## Aquaporin-8 (AQP8) in Homo sapiens [O94778]

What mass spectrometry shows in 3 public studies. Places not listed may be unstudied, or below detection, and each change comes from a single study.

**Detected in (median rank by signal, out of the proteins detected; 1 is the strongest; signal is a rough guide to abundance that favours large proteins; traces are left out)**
- pancreatic islets	#1600 of 4700 (1 study)

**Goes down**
- colon tumour vs non-tumour mucosa — extracellular vesicles isolated from the interstitium of human colon tissue — 7.6-fold (n=10)

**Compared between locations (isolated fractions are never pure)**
- ductal organoids vs exocrine tissue — Homo sapiens — quantified only in Exocrine tissue (n=2)